# TSN – Tudor staphylococcal nuclease, Plasmodium falciparum

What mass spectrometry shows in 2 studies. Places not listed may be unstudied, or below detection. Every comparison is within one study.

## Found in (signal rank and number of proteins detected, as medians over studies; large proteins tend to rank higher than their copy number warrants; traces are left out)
- gametocytes [rank 510 of 2400 (1 study)]
- ookinetes [rank 400 of 1400 (1 study)]

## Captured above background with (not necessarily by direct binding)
- streptavidin pull-downs from Plasmodium falciparum NF54 gametocytes; Md1-TurboID with biotin vs untagged wild type: quantified only in Md1-TurboID +biotin (n=3)